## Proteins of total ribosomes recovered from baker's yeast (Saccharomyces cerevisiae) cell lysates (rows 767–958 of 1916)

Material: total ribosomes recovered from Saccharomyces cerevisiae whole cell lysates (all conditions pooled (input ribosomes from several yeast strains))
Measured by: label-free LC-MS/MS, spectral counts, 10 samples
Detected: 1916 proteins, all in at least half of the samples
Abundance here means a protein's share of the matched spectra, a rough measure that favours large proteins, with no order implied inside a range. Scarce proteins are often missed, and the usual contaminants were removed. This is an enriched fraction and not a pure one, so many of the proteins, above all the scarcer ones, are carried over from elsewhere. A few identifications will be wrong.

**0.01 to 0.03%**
ADP,ATP carrier protein 1 (AAC1) [P04710]: annotated in: mitochondrion; Aspartate aminotransferase, cytoplasmic (AAT2) [P23542]: annotated in: cytoplasm and peroxisome; Assembly chaperone of RPL4 (ACL4) [Q03771]: annotated in: cytoplasm and nucleus; Phosphoribosylformylglycinamidine synthase (ADE6) [P38972]: annotated in: cytoplasm; GDP-Man:Man(3)GlcNAc(2)-PP-Dol alpha-1,2-mannosyltransferase (ALG11) [P53954]: annotated in: endoplasmic reticulum; Dolichyl-phosphate beta-glucosyltransferase (ALG5) [P40350]: annotated in: endoplasmic reticulum; AP-3 complex subunit beta (APL6) [P46682]: annotated in: Golgi and cytoplasmic vesicle; AP-3 complex subunit sigma (APS3) [P47064]: annotated in: Golgi and cytoplasmic vesicle membrane; N-terminal acetyltransferase A complex catalytic subunit ARD1 (ARD1) [P07347]: annotated in: cytoplasm; Actin-related protein 3 (ARP3) [P47117]: annotated in: cytoplasm and cytoskeleton; Actin-related protein 4 (ARP4) [P80428]: annotated in: nucleus; Actin-like protein ARP9 (ARP9) [Q05123]: annotated in: nucleus; Activator of stress genes 1 (ASG1) [P40467]: annotated in: nucleus; Branched-chain-amino-acid aminotransferase, mitochondrial (BAT1) [P38891]: annotated in: mitochondrion; Glucan 1,3-beta-glucosidase (BGL2) [P15703]: annotated in: secreted and cell wall; Proteasome activator BLM10 (BLM10) [P43583]: annotated in: nucleus and cytoplasm; BEM1-interacting protein 1 (BOI1) [P38041]: annotated in: bud and bud neck; Bile pigment transporter 1 (BPT1) [P14772]: annotated in: vacuole; Bud site selection protein 20 (BUD20) [Q08004]: annotated in: nucleus and cytoplasm; CCA tRNA nucleotidyltransferase, mitochondrial (CCA1) [P21269]: annotated in: mitochondrion and cytoplasm; Ubiquitin-conjugating enzyme E2-34 kDa (CDC34) [P14682]: annotated in: cytoplasm and nucleus; General negative regulator of transcription subunit 2 (CDC36) [P06100]: annotated in: cytoplasm and nucleus; Phosphatidate cytidylyltransferase (CDS1) [P38221]: annotated in: endoplasmic reticulum and cytoplasmic vesicle.
Casein kinase II subunit alpha (CKA1) [P15790]; Choline kinase (CKI1) [P20485]: annotated in: cytoplasm; Conserved oligomeric Golgi complex subunit 3 (COG3) [P40094]: annotated in: Golgi; Conserved oligomeric Golgi complex subunit 8 (COG8) [Q04632]: annotated in: Golgi; Peptidyl-prolyl cis-trans isomerase (CPR1) [P14832]: annotated in: cytoplasm and nucleus; Carboxypeptidase S (CPS1) [P27614]: annotated in: vacuole; Probable S-adenosylmethionine-dependent methyltransferase CRG1 (CRG1) [P38892]: annotated in: cytoplasm; Tricarboxylate transport protein (CTP1) [P38152]: annotated in: mitochondrion; Putative uridine kinase DAS2 (DAS2) [Q12084]: annotated in: cytoplasm and nucleus; ATP-dependent RNA helicase DBP6 (DBP6) [P53734]: annotated in: nucleus and nucleolus; DER1-like family member protein 1 (DFM1) [Q12743]: annotated in: endoplasmic reticulum; Phospholipid-transporting ATPase DNF1 (DNF1) [P32660]: annotated in: cell membrane and endosome membrane; Dynamin-related protein DNM1 (DNM1) [P54861]: annotated in: mitochondrion; Diphthine--ammonia ligase (DPH6) [Q12429]: annotated in: cytoplasm; ATP-dependent RNA helicase DRS1 (DRS1) [P32892]: annotated in: nucleus and nucleolus; Transcription elongation factor S-II (DST1) [P07273]: annotated in: nucleus; rRNA-processing protein EFG1 (EFG1) [Q3E705]: annotated in: nucleus and nucleolus; Eisosome protein 1 (EIS1) [Q05050]: annotated in: cytoplasmic granule and cell membrane; Fatty acid elongase 2 (ELO2) [P25358]: annotated in: endoplasmic reticulum; Endosomal protein P24B (EMP24) [P32803]: annotated in: endoplasmic reticulum and Golgi; Protein EMP47 (EMP47) [P43555]: annotated in: Golgi and endoplasmic reticulum; ER-retained PMA1-suppressing protein 1 (EPS1) [P40557]: annotated in: endoplasmic reticulum; Mevalonate kinase (ERG12) [P07277]: annotated in: cytoplasm and cytosol.
Farnesyl pyrophosphate synthase (ERG20) [P08524]; Ergosterol biosynthetic protein 28 (ERG28) [P40030]: annotated in: endoplasmic reticulum; Delta(7)-sterol 5(6)-desaturase ERG3 (ERG3) [P32353]: annotated in: endoplasmic reticulum; Endoplasmic reticulum vesicle protein 25 (ERV25) [P54837]: annotated in: endoplasmic reticulum and Golgi; FK506-binding protein 1 (FPR1) [P20081]: annotated in: cytoplasm and mitochondrion; Ferric/cupric reductase transmembrane component 1 (FRE1) [P32791]: annotated in: cell membrane; Phenylalanine--tRNA ligase beta subunit (FRS1) [P15624]: annotated in: cytoplasm; Family of serine hydrolases 3 (FSH3) [Q99369]; GPI transamidase component GAA1 (GAA1) [P39012]: annotated in: endoplasmic reticulum; tRNA (adenine(58)-N(1))-methyltransferase non-catalytic subunit TRM6 (GCD10) [P41814]: annotated in: nucleus; Glutathione-specific gamma-glutamylcyclotransferase (GCG1) [P32656]: annotated in: cytoplasm and nucleus; ARF guanine-nucleotide exchange factor 1 (GEA1) [P47102]: annotated in: cytoplasm and cytosol; Glutamine--tRNA ligase (GLN4) [P13188]; Guanine nucleotide-binding protein alpha-1 subunit (GPA1) [P08539]: annotated in: cell membrane and endosome membrane; Histidine biosynthesis trifunctional protein (HIS4) [P00815]; Protein arginine N-methyltransferase 1 (HMT1) [P38074]: annotated in: nucleus; Aspartokinase (HOM3) [P10869]; Homoserine dehydrogenase (HOM6) [P31116]; RING-box protein HRT1 (HRT1) [Q08273]: annotated in: cytoplasm and nucleus; U2 snRNP component HSH155 (HSH155) [P49955]: annotated in: nucleus; NAD-dependent protein deacetylase HST2 (HST2) [P53686]: annotated in: cytoplasm and nucleus; Histone H2A.1 (HTA1/HTA2) [P04911]: annotated in: nucleus and chromosome; High-affinity glucose transporter HXT2 (HXT2) [P23585]: annotated in: membrane.
High-affinity hexose transporter HXT7 (HXT7) [P39004]: annotated in: membrane; Isocitrate dehydrogenase [NADP], mitochondrial (IDP1) [P21954]: annotated in: mitochondrion; Chromatin-remodeling ATPase INO80 (INO80) [P53115]: annotated in: nucleus; Pre-rRNA-processing protein IPI1 (IPI1) [P38803]: annotated in: nucleus; Inositol phosphosphingolipids phospholipase C (ISC1) [P40015]: annotated in: endoplasmic reticulum and mitochondrion; Pheromone-processing carboxypeptidase KEX1 (KEX1) [P09620]: annotated in: Golgi; Ceramide synthase LAG1 (LAG1) [P38703]: annotated in: endoplasmic reticulum; Target of rapamycin complex subunit LST8 (LST8) [P41318]: annotated in: cell membrane and vacuole; Protein LTV1 (LTV1) [P34078]: annotated in: nucleus and cytoplasm; Homoisocitrate dehydrogenase, mitochondrial (LYS12) [P40495]: annotated in: mitochondrion; Mitochondrial acidic protein MAM33 (MAM33) [P40513]: annotated in: mitochondrion; GPI ethanolamine phosphate transferase 1 (MCD4) [P36051]: annotated in: endoplasmic reticulum and Golgi; Sulfate adenylyltransferase (MET3) [P08536]: annotated in: cytoplasm; S-methyl-5'-thioadenosine phosphorylase (MEU1) [Q07938]: annotated in: cytoplasm and nucleus; Mitochondrial inner membrane i-AAA protease supercomplex subunit MGR1 (MGR1) [P25573]: annotated in: mitochondrion; Large ribosomal subunit protein mL67 (MHR1) [Q06630]: annotated in: nucleus and mitochondrion; Myosin light chain 1 (MLC1) [P53141]: annotated in: bud neck and bud tip; Mannan polymerase complexes subunit MNN9 (MNN9) [P39107]: annotated in: endoplasmic reticulum and Golgi; General negative regulator of transcription subunit 4 (MOT2) [P34909]: annotated in: cytoplasm and nucleus; Large ribosomal subunit protein uL23m (MRP20) [P32387]: annotated in: mitochondrion; Large ribosomal subunit protein uL10m (MRPL11) [P36521]: annotated in: mitochondrion; Large ribosomal subunit protein uL22m (MRPL22) [P53881]: annotated in: mitochondrion; Large ribosomal subunit protein bL21m (MRPL49) [P40858]: annotated in: mitochondrion.
Large ribosomal subunit protein uL6m (MRPL6) [P32904]: annotated in: mitochondrion; Small ribosomal subunit protein uS11m (MRPS18) [P42847]: annotated in: mitochondrion; Small ribosomal subunit protein uS5m (MRPS5) [P33759]: annotated in: mitochondrion; DNA mismatch repair protein MSH1, mitochondrial (MSH1) [P25846]: annotated in: mitochondrion; Myosin-4 (MYO4) [P32492]: annotated in: bud; Ribosome biogenesis protein 15 (NOP15) [P53927]: annotated in: cytoplasm and nucleus; Ribosome biogenesis protein NOP53 (NOP53) [Q12080]: annotated in: nucleus and nucleolus; Serine/arginine (SR)-type shuttling mRNA binding protein NPL3 (NPL3) [Q01560]: annotated in: cytoplasm and nucleus; Protein NSG2 (NSG2) [P53898]: annotated in: endoplasmic reticulum; Lysophospholipase NTE1 (NTE1) [Q04958]: annotated in: endoplasmic reticulum and lipid droplet; Nucleoporin NUP116/NSP116 (NUP116) [Q02630]: annotated in: nucleus and nuclear pore complex; Nucleoporin NUP84 (NUP84) [P52891]: annotated in: nucleus and nuclear pore complex; Phosphatidyl-N-methylethanolamine N-methyltransferase (OPI3) [P05375]: annotated in: endoplasmic reticulum and mitochondrion; Origin recognition complex subunit 5 (ORC5) [P50874]: annotated in: nucleus; Mitochondrial ornithine transporter 1 (ORT1) [Q12375]: annotated in: mitochondrion; OTU domain-containing protein 2 (OTU2) [P38747]; Vacuolar protein sorting/targeting protein VPS10 (PEP1) [P32319]: annotated in: Golgi and prevacuolar compartment membrane; Phosphoglucomutase 1 (PGM1) [P33401]: annotated in: cytoplasm; DNA polymerase alpha subunit B (POL12) [P38121]: annotated in: nucleus; Proteasome subunit beta type-5 (PRE2) [P30656]: annotated in: cytoplasm and nucleus; Proteasome subunit alpha type-4 (PRE6) [P40303]: annotated in: cytoplasm and nucleus; Proteasome subunit alpha type-2 (PRE8) [P23639]: annotated in: cytoplasm and nucleus; Glutamate 5-kinase (PRO1) [P32264]: annotated in: cytoplasm.
Protein phosphatase 2C homolog 3 (PTC3) [P34221]: annotated in: cytoplasm and nucleus; Membrane protein PTM1 (PTM1) [P32857]: annotated in: Golgi and early endosome membrane; Proteasome subunit beta type-3 (PUP3) [P25451]: annotated in: cytoplasm and nucleus; Ribosome-interacting GTPase 2 (RBG2) [P53295]: annotated in: cytoplasm; Respiratory supercomplex factor 2, mitochondrial (RCF2) [P53721]: annotated in: mitochondrion; DNA repair and recombination protein RDH54 (RDH54) [P38086]: annotated in: nucleus; Replication factor A protein 3 (RFA3) [P26755]: annotated in: nucleus; Ribosomal lysine N-methyltransferase 2 (RKM2) [Q03942]; Ribosomal lysine N-methyltransferase 3 (RKM3) [P38222]: annotated in: nucleus; Chromatin assembly factor 1 subunit A (RLF2) [Q12495]: annotated in: nucleus; Ribosome biogenesis protein RLP24 (RLP24) [Q07915]: annotated in: cytoplasm and nucleus; Ribonucleoside-diphosphate reductase small chain 1 (RNR2) [P09938]: annotated in: nucleus; DNA-directed RNA polymerase I subunit RPA49 (RPA49) [Q01080]: annotated in: nucleus and nucleolus; DNA-directed RNA polymerases I, II, and III subunit RPABC3 (RPB8) [P20436]: annotated in: nucleus; Large ribosomal subunit protein eL29 (RPL29) [P05747]: annotated in: cytoplasm; Large ribosomal subunit protein eL33B (RPL33B) [P41056]: annotated in: cytoplasm; Large ribosomal subunit protein eL36A (RPL36A) [P05745]: annotated in: cytoplasm; Large ribosomal subunit protein eL37A (RPL37A) [P49166]: annotated in: cytoplasm; Ubiquitin carboxyl-terminal hydrolase RPN11 (RPN11) [P43588]; 26S proteasome regulatory subunit RPN12 (RPN12) [P32496]; DNA-directed RNA polymerase II subunit RPB1 (RPO21) [P04050]: annotated in: nucleus; Ribonuclease P/MRP protein subunit RPP1 (RPP1) [P38786]: annotated in: nucleus; Ribosome quality control complex subunit 1 (RQC1) [Q05468]: annotated in: cytoplasm.
Exosome complex exonuclease RRP6 (RRP6) [Q12149]: annotated in: nucleus and nucleolus; Chromatin structure-remodeling complex subunit RSC9 (RSC9) [Q03124]: annotated in: nucleus; Small ribosomal subunit protein uS10m (RSM10) [Q03201]: annotated in: mitochondrion; Small ribosomal subunit protein mS46 (RSM28) [Q03430]: annotated in: mitochondrion; Sorting assembly machinery 37 kDa subunit (SAM37) [P50110]: annotated in: mitochondrion; SIT4-associating protein SAP185 (SAP185) [P40856]; Small COPII coat GTPase SAR1 (SAR1) [P20606]: annotated in: cytoplasmic vesicle and copii-coated vesicle membrane; Glycerol-3-phosphate O-acyltransferase 1 (SCT1) [P32784]: annotated in: endoplasmic reticulum; Signal peptidase complex catalytic subunit SEC11 (SEC11) [P15367]: annotated in: endoplasmic reticulum; Exocyst complex component SEC5 (SEC5) [P89102]; Translocation protein SEC62 (SEC62) [P21825]: annotated in: endoplasmic reticulum; Exocyst complex component SEC8 (SEC8) [P32855]: annotated in: cytoplasm and cell membrane; SWI5-dependent HO expression protein 4 (SHE4) [P51534]: annotated in: cytoplasm; Seventh homolog of septin 1 (SHS1) [Q07657]: annotated in: membrane and bud neck; Protein SMY2 (SMY2) [P32909]: annotated in: cytoplasm; Signal peptidase complex subunit 2 (SPC2) [Q04969]: annotated in: endoplasmic reticulum; Spermidine synthase SPE3 (SPE3) [Q12074]; Importin subunit alpha (SRP1) [Q02821]: annotated in: cytoplasm and perinuclear region; Signal recognition particle receptor subunit beta (SRP102) [P36057]: annotated in: endoplasmic reticulum; Signal recognition particle subunit SRP21 (SRP21) [P32342]: annotated in: cytoplasm and nucleus; Protein SST2 (SST2) [P11972]; Nuclear protein STH1/NPS1 (STH1) [P32597]: annotated in: nucleus; Styryl dye vacuolar localization protein 3 (SVL3) [Q03088]: annotated in: cytoplasm and bud.
Cell division cycle protein CDT1 (TAH11) [P47112]: annotated in: cytoplasm and nucleus; Protein TBF1 (TBF1) [Q02457]: annotated in: nucleus and chromosome; tRNA threonylcarbamoyladenosine dehydratase 2 (TCD2) [P36101]: annotated in: mitochondrion; Threonine synthase (THR4) [P16120]; Mitochondrial import inner membrane translocase subunit TIM23 (TIM23) [P32897]: annotated in: mitochondrion; Mitochondrial import inner membrane translocase subunit TIM50 (TIM50) [Q02776]: annotated in: mitochondrion; E3 ubiquitin-protein ligase TOM1 (TOM1) [Q03280]: annotated in: nucleus and nucleolus; Mitochondrial import receptor subunit TOM20 (TOM20) [P35180]: annotated in: mitochondrion; Mitochondrial import receptor subunit TOM22 (TOM22) [P49334]: annotated in: mitochondrion; Alpha,alpha-trehalose-phosphate synthase [UDP-forming] 56 kDa subunit (TPS1) [Q00764]: annotated in: cytoplasm; tRNA (guanine-N(7)-)-methyltransferase non-catalytic subunit TRM82 (TRM82) [Q03774]: annotated in: nucleus; UBX domain-containing protein 2 (UBX2) [Q04228]: annotated in: endoplasmic reticulum; Intracellular protein transport protein USO1 (USO1) [P25386]: annotated in: cytoplasm and cytoskeleton; rRNA-processing protein UTP23 (UTP23) [Q12339]: annotated in: mitochondrion and nucleus; Ribosome biogenesis protein UTP30 (UTP30) [P36144]: annotated in: nucleus and nucleolus; V-type proton ATPase subunit E (VMA4) [P22203]: annotated in: vacuole; Intermembrane lipid transfer protein VPS13 (VPS13) [Q07878]: annotated in: endosome membrane and mitochondrion; Vacuolar protein sorting-associated protein 74 (VPS74) [Q06385]: annotated in: Golgi; Vacuole transporter chaperone complex subunit 5 (VTC5) [P38966]: annotated in: vacuole; DnaJ protein homolog XDJ1 (XDJ1) [P39102]: annotated in: mitochondrion; ATP-dependent bile acid permease (YBT1) [P32386]: annotated in: vacuole; Uncharacterized protein YDR476C (YDR476C) [Q03362]: annotated in: endoplasmic reticulum; Uncharacterized membrane protein YGL140C (YGL140C) [P53120]: annotated in: membrane.
Uncharacterized RNA-binding protein YGR250C (YGR250C) [P53316]; MIP18 family protein YHR122W (YHR122W) [P38829]; Uncharacterized protein YHR127W (YHR127W) [P38833]; Putative ATP-dependent RNA helicase YLR419W (YLR419W) [Q06698]: annotated in: cytoplasm; Uncharacterized protein YMR295C (YMR295C) [Q03559]; Putative methyltransferase YMR310C (YMR310C) [Q04867]: annotated in: nucleus; Vacuolar lysine transporter YPQ1 (YPQ1) [Q12010]: annotated in: vacuole; Zuotin (ZUO1) [P32527]: annotated in: cytoplasm.